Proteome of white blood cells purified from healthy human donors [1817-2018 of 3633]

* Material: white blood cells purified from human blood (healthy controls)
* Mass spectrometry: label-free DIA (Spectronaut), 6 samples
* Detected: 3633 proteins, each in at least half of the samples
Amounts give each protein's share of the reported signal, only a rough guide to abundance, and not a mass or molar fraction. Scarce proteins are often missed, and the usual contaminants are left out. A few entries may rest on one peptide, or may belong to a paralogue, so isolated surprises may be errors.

Rank,Gene,Protein,Share (ppm)
1817,RPA3,Replication protein A 14 kDa subunit,16
1818,APH1B,Gamma-secretase subunit APH-1B,16
1819,PSIP1,PC4 and SFRS1-interacting protein,16
1820,WDR13,WD repeat-containing protein 13,16
1821,SRPRB,Signal recognition particle receptor subunit beta,16
1822,PSMC5,26S proteasome regulatory subunit 8,16
1823,DNAJB1,DnaJ homolog subfamily B member 1,16
1824,ORM1,Alpha-1-acid glycoprotein 1,16
1825,EPRS1,Bifunctional glutamate/proline--tRNA ligase,16
1826,PMVK,Phosphomevalonate kinase,16
1827,LEMD2,LEM domain-containing protein 2,16
1828,AP3S1,AP-3 complex subunit sigma-1,16
1829,WDFY1,WD repeat and FYVE domain-containing protein 1,16
1830,LUC7L2,Putative RNA-binding protein Luc7-like 2,16
1831,FCGR3B,Low affinity immunoglobulin gamma Fc region receptor III-B,16
1832,FKBP5,Peptidyl-prolyl cis-trans isomerase FKBP5,16
1833,RPN2,Dolichyl-diphosphooligosaccharide--protein glycosyltransferase subunit 2,16
1834,FUNDC2,FUN14 domain-containing protein 2,16
1835,CNPY3,Protein canopy homolog 3,16
1836,MLKL,Mixed lineage kinase domain-like protein,16
1837,CREB1/ATF1,Cyclic AMP-responsive element-binding protein 1,16
1838,ATP2B4,Plasma membrane calcium-transporting ATPase 4,16
1839,SNX9,Sorting nexin-9,16
1840,LCLAT1,Lysocardiolipin acyltransferase 1,16
1841,DDRGK1,DDRGK domain-containing protein 1,16
1842,BACC1,BPTF-associated chromatin complex component 1,16
1843,PPM1G,Protein phosphatase 1G,16
1844,ATP5MG,"ATP synthase F(0) complex subunit g, mitochondrial",16
1845,PDXK,Pyridoxal kinase,16
1846,ARL1,ADP-ribosylation factor-like protein 1,16
1847,VKORC1L1,Vitamin K epoxide reductase complex subunit 1-like protein 1,16
1848,RPS26/RPS26P11,Small ribosomal subunit protein eS26,16
1849,NDUFB11,"NADH dehydrogenase [ubiquinone] 1 beta subcomplex subunit 11, mitochondrial",16
1850,FAM98A,Protein FAM98A,16
1851,APPL1,DCC-interacting protein 13-alpha,16
1852,MYH11,Myosin-11,16
1853,CMC2,COX assembly mitochondrial protein 2 homolog,16
1854,MVP,Major vault protein,16
1855,NDUFB6,NADH dehydrogenase [ubiquinone] 1 beta subcomplex subunit 6,16
1856,HOOK3,Protein Hook homolog 3,16
1857,MIF,Macrophage migration inhibitory factor,16
1858,RAB21,Ras-related protein Rab-21,16
1859,TRA2A,Transformer-2 protein homolog alpha,16
1860,PDHB,"Pyruvate dehydrogenase E1 component subunit beta, mitochondrial",16
1861,VRK1,Serine/threonine-protein kinase VRK1,16
1862,SCFD1,Sec1 family domain-containing protein 1,16
1863,EFTUD2,116 kDa U5 small nuclear ribonucleoprotein component,16
1864,GUK1,Guanylate kinase,16
1865,SNU13,NHP2-like protein 1,16
1866,MIX23,Protein MIX23,16
1867,TIMM13,Mitochondrial import inner membrane translocase subunit Tim13,16
1868,CTSW,Cathepsin W,16
1869,SPCS1,Signal peptidase complex subunit 1,16
1870,HCLS1,Hematopoietic lineage cell-specific protein,16
1871,USP15,Ubiquitin carboxyl-terminal hydrolase 15,16
1872,PSMC1,26S proteasome regulatory subunit 4,16
1873,BPNT1,"3'(2'),5'-bisphosphate nucleotidase 1",16
1874,STXBP3,Syntaxin-binding protein 3,16
1875,PLGRKT,Plasminogen receptor (KT),16
1876,COPS2,COP9 signalosome complex subunit 2,16
1877,UBE2H,Ubiquitin-conjugating enzyme E2 H,16
1878,RPS12,Small ribosomal subunit protein eS12,16
1879,ARRB1,Beta-arrestin-1,16
1880,EXOSC6,Exosome complex component MTR3,16
1881,VMA12,Vacuolar ATPase assembly protein VMA12,15
1882,PTK2B,Protein-tyrosine kinase 2-beta,15
1883,TGFB1I1,Transforming growth factor beta-1-induced transcript 1 protein,15
1884,PSMF1,Proteasome inhibitor PI31 subunit,15
1885,SNRPA,U1 small nuclear ribonucleoprotein A,15
1886,MBOAT2,Membrane-bound glycerophospholipid O-acyltransferase 2,15
1887,GNAS,Guanine nucleotide-binding protein G(s) subunit alpha isoforms short,15
1888,LANCL1,Glutathione S-transferase LANCL1,15
1889,PSMB10,Proteasome subunit beta type-10,15
1890,TACC3,Transforming acidic coiled-coil-containing protein 3,15
1891,ANKRD44,Serine/threonine-protein phosphatase 6 regulatory ankyrin repeat subunit B,15
1892,ARFGEF1,Brefeldin A-inhibited guanine nucleotide-exchange protein 1,15
1893,GRAP2,GRB2-related adapter protein 2,15
1894,AKAP13,A-kinase anchor protein 13,15
1895,MOB1B,MOB kinase activator 1B,15
1896,THRAP3,Thyroid hormone receptor-associated protein 3,15
1897,KARS1,Lysine--tRNA ligase,15
1898,AHCYL2,Adenosylhomocysteinase 3,15
1899,PRPF38B,Pre-mRNA-splicing factor 38B,15
1900,RAP1GAP2,Rap1 GTPase-activating protein 2,15
1901,USP4,Ubiquitin carboxyl-terminal hydrolase 4,15
1902,ARHGAP17,Rho GTPase-activating protein 17,15
1903,ERH,Enhancer of rudimentary homolog,15
1904,UQCRQ,Cytochrome b-c1 complex subunit 8,15
1905,IGLL5,Immunoglobulin lambda-like polypeptide 5,15
1906,CARS2,"Probable cysteine--tRNA ligase, mitochondrial",15
1907,SLC12A6,Solute carrier family 12 member 6,15
1908,RAB3D,Ras-related protein Rab-3D,15
1909,NIT2,Omega-amidase NIT2,15
1910,TMED7,Transmembrane emp24 domain-containing protein 7,15
1911,IGHV3-74,Immunoglobulin heavy variable 3-74,15
1912,LSM4,U6 snRNA-associated Sm-like protein LSm4,15
1913,ESAM,Endothelial cell-selective adhesion molecule,15
1914,PSMB6,Proteasome subunit beta type-6,15
1915,DHCR7,7-dehydrocholesterol reductase,15
1916,COPS4,COP9 signalosome complex subunit 4,15
1917,DDX46,Probable ATP-dependent RNA helicase DDX46,15
1918,CD151,CD151 antigen,15
1919,MAGED2,Melanoma-associated antigen D2,15
1920,EIF2AK2,"Interferon-induced, double-stranded RNA-activated protein kinase",15
1921,CERT1,Ceramide transfer protein,15
1922,COPG2,Coatomer subunit gamma-2,15
1923,MAPKAPK2,MAP kinase-activated protein kinase 2,15
1924,FAH,Fumarylacetoacetase,15
1925,ALG5,Dolichyl-phosphate beta-glucosyltransferase,15
1926,APIP,Methylthioribulose-1-phosphate dehydratase,15
1927,PLCB2,"1-phosphatidylinositol 4,5-bisphosphate phosphodiesterase beta-2",15
1928,PGM2L1,"Glucose 1,6-bisphosphate synthase",15
1929,SRRT,Serrate RNA effector molecule homolog,15
1930,NPLOC4,Nuclear protein localization protein 4 homolog,15
1931,FARSB,Phenylalanine--tRNA ligase beta subunit,15
1932,IRAK4,Interleukin-1 receptor-associated kinase 4,15
1933,RHOT2,Mitochondrial Rho GTPase 2,15
1934,SIGLEC14,Sialic acid-binding Ig-like lectin 14,15
1935,ZNHIT6,Box C/D snoRNA protein 1,15
1936,NAP1L4,Nucleosome assembly protein 1-like 4,15
1937,CD14,Monocyte differentiation antigen CD14,15
1938,TREML2,Trem-like transcript 2 protein,15
1939,SCAMP3,Secretory carrier-associated membrane protein 3,15
1940,DPP9,Dipeptidyl peptidase 9,14
1941,IARS2,"Isoleucine--tRNA ligase, mitochondrial",14
1942,MAP2K6,Dual specificity mitogen-activated protein kinase kinase 6,14
1943,ACAT1,"Acetyl-CoA acetyltransferase, mitochondrial",14
1944,HDDC2,5'-deoxynucleotidase HDDC2,14
1945,AGPS,"Alkyldihydroxyacetonephosphate synthase, peroxisomal",14
1946,NUCKS1,Nuclear ubiquitous casein and cyclin-dependent kinase substrate 1,14
1947,USP39,Ubiquitin carboxyl-terminal hydrolase 39,14
1948,RALGAPB,Ral GTPase-activating protein subunit beta,14
1949,NDUFB5,"NADH dehydrogenase [ubiquinone] 1 beta subcomplex subunit 5, mitochondrial",14
1950,STOML2,"Stomatin-like protein 2, mitochondrial",14
1951,RAB5B,Ras-related protein Rab-5B,14
1952,OXCT1,"Succinyl-CoA:3-ketoacid coenzyme A transferase 1, mitochondrial",14
1953,PHF5A,PHD finger-like domain-containing protein 5A,14
1954,MLEC,Malectin,14
1955,SMARCE1,SWI/SNF-related matrix-associated actin-dependent regulator of chromatin subfamily E member 1,14
1956,MTPN,Myotrophin,14
1957,CUTA,Protein CutA,14
1958,PIK3CG,"Phosphatidylinositol 4,5-bisphosphate 3-kinase catalytic subunit gamma isoform",14
1959,RASSF5,Ras association domain-containing protein 5,14
1960,METAP1,Methionine aminopeptidase 1,14
1961,PRPF19,Pre-mRNA-processing factor 19,14
1962,CUL5,Cullin-5,14
1963,TRIP12,E3 ubiquitin-protein ligase TRIP12,14
1964,ISOC1,Isochorismatase domain-containing protein 1,14
1965,SAFB,Scaffold attachment factor B1,14
1966,HNRNPAB,Heterogeneous nuclear ribonucleoprotein A/B,14
1967,SMIM1,Small integral membrane protein 1,14
1968,NIBAN1,Protein Niban 1,14
1969,LGALS3,Galectin-3,14
1970,MCCC1,"Methylcrotonoyl-CoA carboxylase subunit alpha, mitochondrial",14
1971,SEC23IP,SEC23-interacting protein,14
1972,DYNLL2,"Dynein light chain 2, cytoplasmic",14
1973,RHOT1,Mitochondrial Rho GTPase 1,14
1974,EEPD1,Endonuclease/exonuclease/phosphatase family domain-containing protein 1,14
1975,ATP2C1,Calcium-transporting ATPase type 2C member 1,14
1976,TANGO2,Transport and Golgi organization protein 2 homolog,14
1977,COLGALT1,Procollagen galactosyltransferase 1,14
1978,PCMT1,Protein-L-isoaspartate(D-aspartate) O-methyltransferase,14
1979,VPS26B,Vacuolar protein sorting-associated protein 26B,14
1980,GMFB,Glia maturation factor beta,14
1981,CIAO2A,Cytosolic iron-sulfur assembly component 2A,14
1982,FASN,Fatty acid synthase,14
1983,CUTC,Copper homeostasis protein cutC homolog,13
1984,TNPO1,Transportin-1,13
1985,CD82,CD82 antigen,13
1986,CHMP3,Charged multivesicular body protein 3,13
1987,CSDE1,Cold shock domain-containing protein E1,13
1988,RBKS,Ribokinase,13
1989,CKAP5,Cytoskeleton-associated protein 5,13
1990,CD3E,T-cell surface glycoprotein CD3 epsilon chain,13
1991,MTM1,Myotubularin,13
1992,MGAT2,"Alpha-1,6-mannosyl-glycoprotein 2-beta-N-acetylglucosaminyltransferase",13
1993,LTC4S,Leukotriene C4 synthase,13
1994,GOSR1,Golgi SNAP receptor complex member 1,13
1995,FBXL20,F-box/LRR-repeat protein 20,13
1996,MAT2B,Methionine adenosyltransferase 2 subunit beta,13
1997,WDR82,WD repeat-containing protein 82,13
1998,CERS2,Ceramide synthase 2,13
1999,PPP1R9B,Neurabin-2,13
2000,UFD1,Ubiquitin recognition factor in ER-associated degradation protein 1,13
2001,ATG5,Autophagy protein 5,13
2002,GALNT2,Polypeptide N-acetylgalactosaminyltransferase 2,13
2003,PPME1,Protein phosphatase methylesterase 1,13
2004,EFL1,Elongation factor-like GTPase 1,13
2005,GOLT1B,Vesicle transport protein GOT1B,13
2006,PDK3,"[Pyruvate dehydrogenase (acetyl-transferring)] kinase isozyme 3, mitochondrial",13
2007,RAD50,DNA repair protein RAD50,13
2008,ENY2,Transcription and mRNA export factor ENY2,13
2009,MRPL17,Large ribosomal subunit protein bL17m,13
2010,CLASP1,CLIP-associating protein 1,13
2011,BCAT2,"Branched-chain-amino-acid aminotransferase, mitochondrial",13
2012,CR1,Complement receptor type 1,13
2013,CLDN3,Claudin-3,13
2014,SH3KBP1,SH3 domain-containing kinase-binding protein 1,13
2015,SLC16A7,Monocarboxylate transporter 2,13
2016,GABARAPL2,Gamma-aminobutyric acid receptor-associated protein-like 2,13
2017,IKBKB,Inhibitor of nuclear factor kappa-B kinase subunit beta,13
2018,TXNDC17,Thioredoxin domain-containing protein 17,13